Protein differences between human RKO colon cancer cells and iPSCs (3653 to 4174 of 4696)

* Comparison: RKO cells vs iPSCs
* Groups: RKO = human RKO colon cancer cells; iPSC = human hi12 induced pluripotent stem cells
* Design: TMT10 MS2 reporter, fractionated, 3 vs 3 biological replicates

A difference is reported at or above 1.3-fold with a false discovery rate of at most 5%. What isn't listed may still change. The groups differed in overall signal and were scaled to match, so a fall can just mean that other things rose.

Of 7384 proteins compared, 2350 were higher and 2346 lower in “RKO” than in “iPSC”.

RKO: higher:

| symbol | fold | consistent replicates | q |
| --- | --- | --- | --- |
| TBC1D15 | 1.5× | 3/3 | 2e-06 |
| CHPF2 | 1.5× | 3/3 | 0.0001 |
| WDR89 | 1.5× | 3/3 | 7e-05 |
| RELL1 | 1.5× | 3/3 | 2e-05 |
| MAPKAP1 | 1.5× | 3/3 | 0.002 |
| PLOD1 | 1.5× | 3/3 | 8e-07 |
| ELOC | 1.5× | 3/3 | 1e-06 |
| BAZ1B | 1.5× | 3/3 | 1e-07 |
| KATNA1 | 1.5× | 3/3 | 3e-07 |
| ECPAS | 1.5× | 3/3 | 1e-07 |
| NDUFS7 | 1.5× | 3/3 | 0.0002 |
| CTIF | 1.5× | 3/3 | 6e-05 |
| PARK7 | 1.5× | 3/3 | 1e-07 |
| UBAC1 | 1.5× | 3/3 | 5e-06 |
| GSTM4 | 1.5× | 3/3 | 0.0002 |
| ZNF277 | 1.5× | 3/3 | 0.0002 |
| EMC4 | 1.5× | 3/3 | 7e-06 |
| SNTB2 | 1.5× | 3/3 | 2e-07 |
| MFN1 | 1.5× | 3/3 | 1e-07 |
| EGFR | 1.5× | 3/3 | 4e-07 |
| RAB24 | 1.5× | 3/3 | 6e-05 |
| STAG2 | 1.5× | 3/3 | 2e-07 |
| LIN37 | 1.5× | 3/3 | 5e-05 |
| CETN3 | 1.5× | 3/3 | 5e-07 |
| WDR43 | 1.5× | 3/3 | 1e-07 |
| DKC1 | 1.5× | 3/3 | 2e-07 |
| UFL1 | 1.5× | 3/3 | 1e-07 |
| PDS5B | 1.5× | 3/3 | 1e-07 |
| ACAA1 | 1.5× | 3/3 | 4e-05 |
| SUGP2 | 1.5× | 3/3 | 1e-07 |
| MTF2 | 1.5× | 3/3 | 5e-06 |
| ARPC4 | 1.5× | 3/3 | 2e-07 |
| CAPZA1 | 1.5× | 3/3 | 1e-07 |
| CLK1 | 1.5× | 3/3 | 0.002 |
| MPI | 1.5× | 3/3 | 0.006 |
| IRF2BP2 | 1.5× | 3/3 | 6e-05 |
| SPATA2 | 1.5× | 3/3 | 0.01 |
| XPO4 | 1.5× | 3/3 | 1e-07 |
| RMDN3 | 1.5× | 3/3 | 1e-06 |
| NT5DC3 | 1.5× | 3/3 | 7e-06 |
| CLDND1 | 1.5× | 3/3 | 5e-05 |
| ANKRD54 | 1.5× | 3/3 | 0.0005 |
| PSMG1 | 1.5× | 3/3 | 7e-07 |
| KIF3B | 1.5× | 3/3 | 8e-07 |
| ADAT1 | 1.5× | 3/3 | 4e-05 |
| NISCH | 1.5× | 3/3 | 4e-06 |
| FBXL20 | 1.5× | 3/3 | 0.0003 |
| KTI12 | 1.5× | 3/3 | 1e-05 |
| ACADM | 1.5× | 3/3 | 2e-07 |
| TMEM87B | 1.5× | 3/3 | 0.003 |
| CSPP1 | 1.5× | 3/3 | 1e-05 |
| B4GALT7 | 1.5× | 3/3 | 0.0003 |
| RANBP3 | 1.5× | 3/3 | 1e-07 |
| SCAF11 | 1.5× | 3/3 | 2e-07 |
| BAD | 1.5× | 3/3 | 0.001 |
| GTF3C5 | 1.5× | 3/3 | 1e-07 |
| RUFY1 | 1.5× | 3/3 | 1e-07 |
| NCDN | 1.5× | 3/3 | 2e-07 |
| GTF3C3 | 1.5× | 3/3 | 2e-07 |
| GDAP2 | 1.5× | 3/3 | 7e-05 |
| PRPF39 | 1.5× | 3/3 | 3e-07 |
| MANF | 1.5× | 3/3 | 3e-07 |
| GLRX5 | 1.5× | 3/3 | 0.0009 |
| EIF2S3/EIF2S3B | 1.5× | 3/3 | 5e-07 |
| RACGAP1 | 1.5× | 3/3 | 2e-07 |
| TTF1 | 1.5× | 3/3 | 5e-06 |
| ALYREF | 1.5× | 3/3 | 5e-06 |
| XPNPEP1 | 1.5× | 3/3 | 2e-07 |
| DCAF1 | 1.5× | 3/3 | 2e-07 |
| GHITM | 1.5× | 3/3 | 7e-07 |
| EXOSC6 | 1.5× | 3/3 | 2e-07 |
| OGFOD1 | 1.5× | 3/3 | 2e-07 |
| NQO2 | 1.5× | 3/3 | 5e-07 |
| SNX6 | 1.5× | 3/3 | 2e-07 |
| GNAI1 | 1.5× | 3/3 | 0.001 |
| PISD | 1.5× | 3/3 | 1e-05 |
| MRPS22 | 1.5× | 3/3 | 1e-06 |
| RBX1 | 1.5× | 3/3 | 2e-05 |
| PIAS1 | 1.5× | 3/3 | 0.0005 |
| CAND1 | 1.5× | 3/3 | 2e-07 |
| ARHGEF11 | 1.5× | 3/3 | 8e-06 |
| METTL18 | 1.5× | 3/3 | 0.0006 |
| RBBP9 | 1.5× | 3/3 | 0.002 |
| UTP25 | 1.5× | 3/3 | 1e-05 |
| MAPK14 | 1.5× | 3/3 | 5e-07 |
| CARM1 | 1.5× | 3/3 | 2e-07 |
| KDM2A | 1.5× | 3/3 | 2e-07 |
| RAB12 | 1.5× | 3/3 | 2e-06 |
| COX5A | 1.4× | 3/3 | 0.0001 |
| LYAR | 1.4× | 3/3 | 5e-07 |
| VEZF1 | 1.4× | 3/3 | 0.0006 |
| IPO11 | 1.4× | 3/3 | 5e-07 |
| VPS16 | 1.4× | 3/3 | 2e-05 |
| CHD1 | 1.4× | 3/3 | 2e-07 |
| NMD3 | 1.4× | 3/3 | 3e-07 |
| PRKAR1B | 1.4× | 3/3 | 0.001 |
| PLA2G15 | 1.4× | 3/3 | 0.001 |
| RHOT1 | 1.4× | 3/3 | 0.0003 |
| SFXN4 | 1.4× | 3/3 | 0.004 |
| KBTBD11 | 1.4× | 3/3 | 0.03 |
| STK25 | 1.4× | 3/3 | 6e-05 |
| LDLR | 1.4× | 3/3 | 7e-07 |
| NKAPD1 | 1.4× | 3/3 | 0.006 |
| RACK1 | 1.4× | 3/3 | 6e-07 |
| ANO8 | 1.4× | 3/3 | 0.009 |
| ISOC1 | 1.4× | 3/3 | 3e-06 |
| EIF3L | 1.4× | 3/3 | 2e-07 |
| RNF170 | 1.4× | 3/3 | 0.005 |
| IFT172 | 1.4× | 3/3 | 0.002 |
| KIF21A | 1.4× | 3/3 | 2e-07 |
| SHMT1 | 1.4× | 3/3 | 5e-07 |
| RNASEH1 | 1.4× | 3/3 | 5e-05 |
| PHKB | 1.4× | 3/3 | 9e-06 |
| TMEM87A | 1.4× | 3/3 | 2e-06 |
| NAA50 | 1.4× | 3/3 | 6e-07 |
| MKLN1 | 1.4× | 3/3 | 1e-07 |
| KIFAP3 | 1.4× | 3/3 | 0.0003 |
| CAB39 | 1.4× | 3/3 | 8e-07 |
| TASOR | 1.4× | 3/3 | 2e-07 |
| NUDT16 | 1.4× | 3/3 | 0.0001 |
| RBM8A | 1.4× | 3/3 | 2e-07 |
| DUS2 | 1.4× | 3/3 | 1e-06 |
| CDC27 | 1.4× | 3/3 | 8e-06 |
| MRPL39 | 1.4× | 3/3 | 7e-07 |
| H1-10 | 1.4× | 3/3 | 4e-07 |
| UBR2 | 1.4× | 3/3 | 3e-07 |
| SNX30 | 1.4× | 3/3 | 0.0001 |
| PSMD1 | 1.4× | 3/3 | 2e-07 |
| PIK3CB | 1.4× | 3/3 | 9e-06 |
| POLR3F | 1.4× | 3/3 | 1e-06 |
| TIMM50 | 1.4× | 3/3 | 3e-07 |
| AP4E1 | 1.4× | 3/3 | 0.002 |
| THTPA | 1.4× | 3/3 | 0.003 |
| RSL1D1 | 1.4× | 3/3 | 2e-07 |
| WAC | 1.4× | 3/3 | 5e-06 |
| SPTLC2 | 1.4× | 3/3 | 4e-07 |
| DNPH1 | 1.4× | 3/3 | 3e-05 |
| HMGN5 | 1.4× | 3/3 | 6e-06 |
| DYNC2H1 | 1.4× | 3/3 | 4e-07 |
| MARCHF5 | 1.4× | 3/3 | 0.006 |
| MRI1 | 1.4× | 3/3 | 3e-06 |
| COX6B1 | 1.4× | 3/3 | 8e-07 |
| MAFF | 1.4× | 3/3 | 0.002 |
| LIN9 | 1.4× | 3/3 | 5e-06 |
| STAMBPL1 | 1.4× | 3/3 | 0.0002 |
| RPS19BP1 | 1.4× | 3/3 | 5e-07 |
| CYFIP1 | 1.4× | 3/3 | 3e-07 |
| REXO2 | 1.4× | 3/3 | 3e-07 |
| VPS33A | 1.4× | 3/3 | 3e-07 |
| RPS27A | 1.4× | 3/3 | 2e-07 |
| SMCHD1 | 1.4× | 3/3 | 4e-07 |
| TMED10 | 1.4× | 3/3 | 3e-07 |
| ZNF655 | 1.4× | 3/3 | 1e-05 |
| ATP9A | 1.4× | 3/3 | 0.01 |
| TUBGCP2 | 1.4× | 3/3 | 1e-05 |
| RHOC | 1.4× | 3/3 | 4e-07 |
| STT3B | 1.4× | 3/3 | 4e-07 |
| DLD | 1.4× | 3/3 | 2e-07 |
| DNAJB12 | 1.4× | 3/3 | 2e-07 |
| TSG101 | 1.4× | 3/3 | 9e-06 |
| COX7A2 | 1.4× | 3/3 | 4e-05 |
| HARS2 | 1.4× | 3/3 | 5e-05 |
| EVI5L | 1.4× | 3/3 | 0.007 |
| UBXN4 | 1.4× | 3/3 | 2e-07 |
| PAPOLA | 1.4× | 3/3 | 3e-07 |
| FTO | 1.4× | 3/3 | 1e-06 |
| ZPR1 | 1.4× | 3/3 | 1e-06 |
| RICTOR | 1.4× | 3/3 | 8e-07 |
| TEFM | 1.4× | 3/3 | 9e-06 |
| APH1A | 1.4× | 3/3 | 0.003 |
| LRWD1 | 1.4× | 3/3 | 6e-07 |
| ENTR1 | 1.4× | 3/3 | 6e-06 |
| XPO7 | 1.4× | 3/3 | 5e-07 |
| MYL6B | 1.4× | 3/3 | 0.0001 |
| COPE | 1.4× | 3/3 | 3e-07 |
| PRPF38A | 1.4× | 3/3 | 3e-05 |
| KIF1B | 1.4× | 3/3 | 3e-07 |
| WWP1 | 1.4× | 3/3 | 1e-05 |
| RNF41 | 1.4× | 3/3 | 0.0003 |
| COPS4 | 1.4× | 3/3 | 3e-07 |
| RBM12B | 1.4× | 3/3 | 3e-06 |
| KLHL26 | 1.4× | 3/3 | 0.0009 |
| RAD1 | 1.4× | 3/3 | 9e-06 |
| ADK | 1.4× | 3/3 | 2e-07 |
| PHF1 | 1.4× | 3/3 | 0.001 |
| TRUB1 | 1.4× | 3/3 | 7e-06 |
| DDAH1 | 1.4× | 3/3 | 4e-07 |
| CRY1 | 1.4× | 3/3 | 0.008 |
| RFX5 | 1.4× | 3/3 | 0.006 |
| MINDY3 | 1.4× | 3/3 | 4e-05 |
| VBP1 | 1.4× | 3/3 | 8e-07 |
| UTP3 | 1.4× | 3/3 | 5e-05 |
| USP14 | 1.4× | 3/3 | 5e-06 |
| PPIF | 1.4× | 3/3 | 2e-06 |
| RPS6KB2 | 1.4× | 3/3 | 0.002 |
| INTS7 | 1.4× | 3/3 | 3e-06 |
| DYNLRB1/DYNLRB2 | 1.4× | 3/3 | 0.0001 |
| IFT56 | 1.4× | 3/3 | 0.002 |
| WDR26 | 1.4× | 3/3 | 3e-07 |
| NDUFV1 | 1.4× | 3/3 | 1e-06 |
| MIA2 | 1.4× | 3/3 | 3e-07 |
| ARHGDIA | 1.4× | 3/3 | 3e-07 |
| LTA4H | 1.4× | 3/3 | 3e-07 |
| LYPLAL1 | 1.4× | 3/3 | 1e-05 |
| PRTFDC1 | 1.4× | 3/3 | 0.0003 |
| NDUFA13 | 1.4× | 3/3 | 2e-05 |
| SLAIN2 | 1.4× | 3/3 | 5e-06 |
| ATP5MK | 1.4× | 3/3 | 5e-05 |
| ZNFX1 | 1.4× | 3/3 | 3e-05 |
| ABL1 | 1.4× | 3/3 | 4e-06 |
| TRMT44 | 1.4× | 3/3 | 0.0004 |
| SRC | 1.4× | 3/3 | 5e-06 |
| AZI2 | 1.4× | 3/3 | 0.0002 |
| ACAD11 | 1.4× | 3/3 | 3e-05 |
| ZFP1 | 1.4× | 3/3 | 0.01 |
| WDR3 | 1.4× | 3/3 | 4e-07 |
| RBM24/RBM38 | 1.4× | 3/3 | 0.0001 |
| TCIRG1 | 1.4× | 3/3 | 0.004 |
| CLTC | 1.4× | 3/3 | 3e-07 |
| PRPF4 | 1.4× | 3/3 | 3e-07 |
| RBM15 | 1.4× | 3/3 | 4e-07 |
| GPRC5A | 1.4× | 3/3 | 0.0007 |
| CRYZ | 1.4× | 3/3 | 9e-06 |
| EXOSC4 | 1.4× | 3/3 | 1e-06 |
| SH3BGRL3 | 1.4× | 3/3 | 6e-05 |
| TYW5 | 1.4× | 3/3 | 4e-06 |
| CSNK1D | 1.4× | 3/3 | 2e-05 |
| MAGT1 | 1.4× | 3/3 | 4e-07 |
| CWF19L1 | 1.4× | 3/3 | 1e-06 |
| TRIP13 | 1.4× | 3/3 | 4e-06 |
| RHOG | 1.4× | 3/3 | 2e-06 |
| HECTD3 | 1.4× | 3/3 | 5e-06 |
| ITPK1 | 1.4× | 3/3 | 1e-05 |
| GID4 | 1.4× | 3/3 | 0.0008 |
| ZZEF1 | 1.4× | 3/3 | 6e-07 |
| ARHGEF1 | 1.4× | 3/3 | 5e-07 |
| TPD52L1 | 1.4× | 3/3 | 0.01 |
| STAMBP | 1.4× | 3/3 | 1e-06 |
| METAP2 | 1.4× | 3/3 | 3e-07 |
| TES | 1.4× | 3/3 | 1e-06 |
| UBE2I | 1.4× | 3/3 | 6e-07 |
| NHERF2 | 1.4× | 3/3 | 0.0001 |
| EEF2 | 1.4× | 3/3 | 4e-07 |
| MNAT1 | 1.4× | 3/3 | 8e-06 |
| TBC1D1 | 1.4× | 3/3 | 2e-05 |
| EDC4 | 1.4× | 3/3 | 5e-07 |
| DUSP11 | 1.4× | 3/3 | 0.0008 |
| SCAMP3 | 1.4× | 3/3 | 3e-05 |
| PAFAH1B2 | 1.4× | 3/3 | 3e-06 |
| CCDC77 | 1.4× | 3/3 | 0.001 |
| TBL1X | 1.4× | 3/3 | 0.02 |
| ZC3H18 | 1.4× | 3/3 | 6e-06 |
| XAB2 | 1.4× | 3/3 | 8e-07 |
| PUS10 | 1.4× | 3/3 | 0.0002 |
| MINK1 | 1.4× | 3/3 | 9e-05 |
| UMAD1 | 1.4× | 3/3 | 0.01 |
| ARMT1 | 1.4× | 3/3 | 2e-06 |
| RILPL1 | 1.4× | 3/3 | 0.002 |
| NUP214 | 1.4× | 3/3 | 5e-07 |
| MAD2L1BP | 1.4× | 3/3 | 9e-05 |
| BRPF1 | 1.4× | 3/3 | 4e-06 |

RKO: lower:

| symbol | fold | consistent replicates | q |
| --- | --- | --- | --- |
| CTBP1 | 1.5× | 3/3 | 9e-08 |
| CLIP2 | 1.5× | 3/3 | 1e-05 |
| FBXL12 | 1.5× | 3/3 | 0.01 |
| CTDSP2 | 1.5× | 3/3 | 0.003 |
| FBXL15 | 1.5× | 3/3 | 0.002 |
| PDP2 | 1.5× | 3/3 | 0.0002 |
| DNAJC19 | 1.5× | 3/3 | 5e-06 |
| EIF1AX | 1.5× | 3/3 | 9e-08 |
| AGFG1 | 1.5× | 3/3 | 2e-07 |
| MRPL2 | 1.5× | 3/3 | 6e-06 |
| ARHGAP17 | 1.5× | 3/3 | 1e-07 |
| VKORC1L1 | 1.5× | 3/3 | 0.0001 |
| SIN3A | 1.5× | 3/3 | 1e-07 |
| NR2F6 | 1.5× | 3/3 | 1e-06 |
| TRPT1 | 1.5× | 3/3 | 0.005 |
| POLR3A | 1.5× | 3/3 | 1e-07 |
| MAST2 | 1.5× | 3/3 | 0.004 |
| KPNA4 | 1.5× | 3/3 | 0.0007 |
| PIGO | 1.5× | 3/3 | 0.0004 |
| MELK | 1.5× | 3/3 | 1e-05 |
| CSTF1 | 1.5× | 3/3 | 4e-07 |
| STAU2 | 1.5× | 3/3 | 1e-06 |
| UVRAG | 1.5× | 3/3 | 0.0004 |
| ZNF22 | 1.5× | 3/3 | 0.007 |
| MYO1E | 1.5× | 3/3 | 1e-07 |
| LCMT1 | 1.5× | 3/3 | 7e-07 |
| CLNS1A | 1.5× | 3/3 | 4e-06 |
| CDR2 | 1.5× | 3/3 | 0.0008 |
| NUP43 | 1.5× | 3/3 | 3e-05 |
| ICE1 | 1.5× | 3/3 | 6e-05 |
| ACTR8 | 1.5× | 3/3 | 6e-05 |
| RPS25 | 1.5× | 3/3 | 2e-07 |
| TAF15 | 1.5× | 3/3 | 1e-07 |
| RAB18 | 1.5× | 3/3 | 2e-07 |
| SLC20A1 | 1.5× | 3/3 | 1e-05 |
| TTC1 | 1.5× | 3/3 | 9e-08 |
| NME3 | 1.5× | 3/3 | 0.002 |
| PHAX | 1.5× | 3/3 | 2e-07 |
| ARHGEF16 | 1.5× | 3/3 | 2e-05 |
| AKAP9 | 1.5× | 3/3 | 1e-07 |
| ABCC5 | 1.5× | 3/3 | 0.007 |
| PLEKHG2 | 1.5× | 3/3 | 0.0003 |
| U2AF2 | 1.5× | 3/3 | 1e-07 |
| THADA | 1.5× | 3/3 | 3e-06 |
| SNX27 | 1.5× | 3/3 | 6e-06 |
| GTF2E1 | 1.5× | 3/3 | 2e-06 |
| PABPN1 | 1.5× | 3/3 | 1e-07 |
| KCTD12 | 1.5× | 3/3 | 0.0005 |
| SMAP1 | 1.5× | 3/3 | 7e-05 |
| FANCG | 1.5× | 3/3 | 0.0007 |
| PNISR | 1.5× | 3/3 | 1e-07 |
| PPIP5K2 | 1.5× | 3/3 | 1e-06 |
| PGLS | 1.5× | 3/3 | 2e-06 |
| STAT3 | 1.5× | 3/3 | 1e-07 |
| PLEKHA4 | 1.5× | 3/3 | 0.003 |
| RHPN2/RHPN2P1 | 1.5× | 3/3 | 3e-07 |
| POR | 1.5× | 3/3 | 1e-07 |
| PNKP | 1.5× | 3/3 | 1e-07 |
| FAM76B | 1.5× | 3/3 | 2e-07 |
| ZNF292 | 1.5× | 3/3 | 5e-06 |
| SYNCRIP | 1.5× | 3/3 | 1e-07 |
| SLIT3 | 1.5× | 3/3 | 0.001 |
| GALM | 1.5× | 3/3 | 3e-05 |
| MRPL9 | 1.5× | 3/3 | 6e-06 |
| RPL27 | 1.5× | 3/3 | 3e-07 |
| TPX2 | 1.5× | 3/3 | 1e-07 |
| TXNDC12 | 1.5× | 3/3 | 6e-07 |
| SDC4 | 1.5× | 3/3 | 2e-05 |
| MCM7 | 1.5× | 3/3 | 1e-07 |
| TUT4 | 1.5× | 3/3 | 1e-07 |
| DNTTIP1 | 1.5× | 3/3 | 5e-05 |
| MICU2 | 1.5× | 3/3 | 0.0001 |
| MARCKSL1 | 1.5× | 3/3 | 4e-05 |
| RBCK1 | 1.5× | 3/3 | 2e-07 |
| LRP6 | 1.5× | 3/3 | 6e-06 |
| PYCR2 | 1.5× | 3/3 | 7e-05 |
| RAPGEF2 | 1.5× | 3/3 | 0.0003 |
| KAT6B | 1.5× | 3/3 | 0.001 |
| RAVER1 | 1.5× | 3/3 | 1e-06 |
| ZNF114 | 1.5× | 3/3 | 0.0002 |
| RARS1 | 1.5× | 3/3 | 2e-07 |
| MTCH2 | 1.5× | 3/3 | 0.0003 |
| MOCS3 | 1.5× | 3/3 | 1e-05 |
| PCIF1 | 1.5× | 3/3 | 0.0003 |
| FANCD2 | 1.5× | 3/3 | 2e-07 |
| CHST14 | 1.5× | 3/3 | 2e-05 |
| POLG | 1.5× | 3/3 | 3e-05 |
| MSL3 | 1.5× | 3/3 | 0.0002 |
| RBM27 | 1.5× | 3/3 | 1e-07 |
| LUC7L | 1.5× | 3/3 | 2e-07 |
| RPL35 | 1.5× | 3/3 | 4e-07 |
| RBM15B | 1.5× | 3/3 | 3e-05 |
| STK11IP | 1.5× | 3/3 | 0.009 |
| KAT8 | 1.5× | 3/3 | 2e-05 |
| SLC25A29 | 1.5× | 3/3 | 5e-06 |
| RNPEP | 1.5× | 3/3 | 2e-07 |
| ARID1B | 1.5× | 3/3 | 3e-06 |
| FAM76A | 1.5× | 3/3 | 1e-05 |
| NBR1 | 1.5× | 3/3 | 0.0008 |
| POLR2I | 1.5× | 3/3 | 2e-05 |
| ANP32E | 1.5× | 3/3 | 9e-07 |
| KDM3A | 1.5× | 3/3 | 2e-07 |
| MRPS14 | 1.5× | 3/3 | 0.005 |
| KCMF1 | 1.5× | 3/3 | 0.0005 |
| WDR33 | 1.5× | 3/3 | 2e-07 |
| RPS5 | 1.5× | 3/3 | 3e-07 |
| ITPKC | 1.5× | 3/3 | 2e-05 |
| FAT1 | 1.5× | 3/3 | 2e-07 |
| RYBP | 1.5× | 3/3 | 3e-07 |
| RPL37A | 1.5× | 3/3 | 1e-06 |
| EIF4A2 | 1.5× | 3/3 | 6e-06 |
| CAD | 1.5× | 3/3 | 2e-07 |
| DYNLT1 | 1.5× | 3/3 | 0.006 |
| AFG2B | 1.5× | 3/3 | 0.002 |
| HNRNPH1 | 1.5× | 3/3 | 2e-07 |
| RPAP1 | 1.5× | 3/3 | 2e-05 |
| RHBDF1 | 1.5× | 3/3 | 0.004 |
| H1-5 | 1.5× | 3/3 | 4e-06 |
| CYCS | 1.5× | 3/3 | 2e-07 |
| ZNF451 | 1.5× | 3/3 | 4e-07 |
| DECR2 | 1.5× | 3/3 | 0.001 |
| POLB | 1.5× | 3/3 | 1e-05 |
| TARS2 | 1.5× | 3/3 | 3e-06 |
| DOCK4 | 1.5× | 3/3 | 2e-05 |
| MED15 | 1.5× | 3/3 | 3e-05 |
| HMG20A | 1.5× | 3/3 | 1e-05 |
| CORO1A | 1.5× | 3/3 | 2e-06 |
| CCT4 | 1.4× | 3/3 | 2e-07 |
| RPS20 | 1.4× | 3/3 | 0.0003 |
| AKR1A1 | 1.4× | 3/3 | 2e-07 |
| ACSS3 | 1.4× | 3/3 | 0.001 |
| GUSB | 1.4× | 3/3 | 0.0001 |
| GATD1 | 1.4× | 3/3 | 0.0006 |
| MTUS1 | 1.4× | 3/3 | 0.003 |
| PRR5 | 1.4× | 3/3 | 2e-05 |
| BAG1 | 1.4× | 3/3 | 0.0007 |
| RAMAC/RAMACL | 1.4× | 3/3 | 0.0003 |
| PHF23 | 1.4× | 3/3 | 2e-06 |
| GNAQ | 1.4× | 3/3 | 1e-05 |
| UPF2 | 1.4× | 3/3 | 2e-07 |
| LRATD2 | 1.4× | 3/3 | 0.001 |
| ZNF280D | 1.4× | 3/3 | 0.0005 |
| MED18 | 1.4× | 3/3 | 0.0002 |
| THYN1 | 1.4× | 3/3 | 2e-07 |
| OTUD3 | 1.4× | 3/3 | 0.04 |
| CTPS2 | 1.4× | 3/3 | 2e-06 |
| KIF2C | 1.4× | 3/3 | 2e-07 |
| SEZ6L2 | 1.4× | 3/3 | 0.002 |
| HELB | 1.4× | 3/3 | 0.0001 |
| AKAP17A | 1.4× | 3/3 | 1e-06 |
| ATP1B1 | 1.4× | 3/3 | 3e-05 |
| TJAP1 | 1.4× | 3/3 | 1e-06 |
| HSD17B4 | 1.4× | 3/3 | 2e-07 |
| NPM1 | 1.4× | 3/3 | 0.0003 |
| RTEL1 | 1.4× | 3/3 | 0.0001 |
| MAPRE1 | 1.4× | 3/3 | 5e-07 |
| RPS11 | 1.4× | 3/3 | 2e-07 |
| GARRE1 | 1.4× | 3/3 | 0.0004 |
| RASSF7 | 1.4× | 3/3 | 0.0001 |
| YWHAG | 1.4× | 3/3 | 3e-07 |
| TRIM13 | 1.4× | 3/3 | 2e-05 |
| SUDS3 | 1.4× | 3/3 | 7e-06 |
| XRN2 | 1.4× | 3/3 | 3e-07 |
| STRN4 | 1.4× | 3/3 | 2e-06 |
| EEF2K | 1.4× | 3/3 | 4e-07 |
| USP25 | 1.4× | 3/3 | 3e-06 |
| SENP6 | 1.4× | 3/3 | 7e-06 |
| RPS17 | 1.4× | 3/3 | 3e-07 |
| UNC119B | 1.4× | 3/3 | 7e-05 |
| EDRF1 | 1.4× | 3/3 | 3e-06 |
| ZNF579 | 1.4× | 3/3 | 0.005 |
| EPB41L4B | 1.4× | 3/3 | 0.002 |
| TMEM131 | 1.4× | 3/3 | 5e-05 |
| TMX2 | 1.4× | 3/3 | 1e-06 |
| SNU13 | 1.4× | 3/3 | 5e-06 |
| CNOT11 | 1.4× | 3/3 | 3e-06 |
| EPS8L1 | 1.4× | 3/3 | 1e-05 |
| GALNT10 | 1.4× | 3/3 | 0.003 |
| TEX10 | 1.4× | 3/3 | 3e-07 |
| RPS8 | 1.4× | 3/3 | 3e-07 |
| MRPL11 | 1.4× | 3/3 | 8e-07 |
| FAM98B | 1.4× | 3/3 | 6e-05 |
| PPP3CB | 1.4× | 3/3 | 0.005 |
| MCU | 1.4× | 3/3 | 1e-06 |
| RAB15 | 1.4× | 3/3 | 0.001 |
| ADAM17 | 1.4× | 3/3 | 3e-07 |
| SKP2 | 1.4× | 3/3 | 0.0009 |
| SEC24D | 1.4× | 3/3 | 3e-07 |
| CCDC174 | 1.4× | 3/3 | 2e-05 |
| EPHA4 | 1.4× | 3/3 | 0.01 |
| PDIA6 | 1.4× | 3/3 | 3e-07 |
| NEK9 | 1.4× | 3/3 | 2e-06 |
| GMPPB | 1.4× | 3/3 | 0.004 |
| ITFG2 | 1.4× | 3/3 | 0.002 |
| LEMD3 | 1.4× | 3/3 | 4e-07 |
| ATRN | 1.4× | 3/3 | 7e-06 |
| PFAS | 1.4× | 3/3 | 3e-07 |
| NDUFB1 | 1.4× | 3/3 | 0.0001 |
| CCNA2 | 1.4× | 3/3 | 7e-06 |
| PSMC3 | 1.4× | 3/3 | 3e-07 |
| RAD17 | 1.4× | 3/3 | 0.0003 |
| SPINT1 | 1.4× | 3/3 | 9e-07 |
| DDX27 | 1.4× | 3/3 | 3e-07 |
| TBCB | 1.4× | 3/3 | 3e-07 |
| H2BC13 | 1.4× | 3/3 | 0.001 |
| UBE2R2 | 1.4× | 3/3 | 2e-05 |
| SKIL | 1.4× | 3/3 | 0.0001 |
| TTYH3 | 1.4× | 3/3 | 0.002 |
| CLSTN3 | 1.4× | 3/3 | 0.0001 |
| CSNK1E | 1.4× | 3/3 | 1e-05 |
| NDST1 | 1.4× | 3/3 | 0.003 |
| HNRNPD | 1.4× | 3/3 | 3e-07 |
| MRPL10 | 1.4× | 3/3 | 0.0006 |
| RNF185 | 1.4× | 3/3 | 0.0002 |
| C1orf174 | 1.4× | 3/3 | 7e-05 |
| MRPL27 | 1.4× | 3/3 | 0.0004 |
| AIMP2 | 1.4× | 3/3 | 3e-07 |
| CAAP1 | 1.4× | 3/3 | 0.03 |
| COX16/SYNJ2BP | 1.4× | 3/3 | 2e-05 |
| OARD1 | 1.4× | 3/3 | 2e-06 |
| RB1CC1 | 1.4× | 3/3 | 3e-07 |
| RAD51 | 1.4× | 3/3 | 0.0001 |
| HMG20B | 1.4× | 3/3 | 5e-05 |
| LRRC40 | 1.4× | 3/3 | 4e-07 |
| YY1 | 1.4× | 3/3 | 1e-06 |
| MRPL44 | 1.4× | 3/3 | 4e-06 |
| DVL1P1/DVL1 | 1.4× | 3/3 | 0.01 |
| SMG1 | 1.4× | 3/3 | 7e-07 |
| MAGI3 | 1.4× | 3/3 | 3e-05 |
| FBXL19 | 1.4× | 3/3 | 5e-06 |
| CEP78 | 1.4× | 3/3 | 8e-05 |
| KIF13A | 1.4× | 3/3 | 1e-06 |
| RELCH | 1.4× | 3/3 | 9e-05 |
| DNAJC13 | 1.4× | 3/3 | 4e-06 |
| NEDD4L | 1.4× | 3/3 | 7e-07 |
| TFPT | 1.4× | 3/3 | 6e-05 |
| ECD | 1.4× | 3/3 | 3e-05 |
| PECR | 1.4× | 3/3 | 0.0003 |
| NOP9 | 1.4× | 3/3 | 2e-06 |
| ERCC2 | 1.4× | 3/3 | 5e-06 |
| MCM2 | 1.4× | 3/3 | 4e-07 |
| EHMT2 | 1.4× | 3/3 | 1e-06 |
| CCT6A | 1.4× | 3/3 | 4e-07 |
| TIA1 | 1.4× | 3/3 | 5e-06 |
| PDZRN3 | 1.4× | 3/3 | 0.0001 |
| CENPU | 1.4× | 3/3 | 0.001 |
| CHAF1A | 1.4× | 3/3 | 5e-07 |
| RPS13 | 1.4× | 3/3 | 5e-07 |
| WTAP | 1.4× | 3/3 | 5e-07 |
| SLC35A4 | 1.4× | 3/3 | 8e-05 |
| CLEC16A | 1.4× | 3/3 | 0.04 |
| CDO1 | 1.4× | 3/3 | 0.0003 |
| PACSIN3 | 1.4× | 3/3 | 5e-07 |
| PKP3 | 1.4× | 3/3 | 0.0003 |
| HSPA4 | 1.4× | 3/3 | 4e-07 |
| ASL | 1.4× | 3/3 | 1e-06 |
| VCP | 1.4× | 3/3 | 5e-07 |
| RALBP1 | 1.4× | 3/3 | 4e-06 |
| CDIPT | 1.4× | 3/3 | 0.0002 |
| ALG11 | 1.4× | 3/3 | 2e-05 |
| D2HGDH | 1.4× | 3/3 | 0.006 |